**Neurospora crassa 20H10.080 (NADH-ubiquinone oxidoreductase 21.3 kDa subunit) [P19968]**

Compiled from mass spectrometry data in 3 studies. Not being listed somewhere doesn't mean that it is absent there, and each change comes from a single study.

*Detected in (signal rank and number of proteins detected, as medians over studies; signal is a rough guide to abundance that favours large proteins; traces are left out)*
- conidia [no. 900 of 3600 (1 study)]
- mycelium [no. 1100 of 3600 (1 study)]
- cultured cells [no. 1200 of 3200 (2 studies, 1100 to 1200)]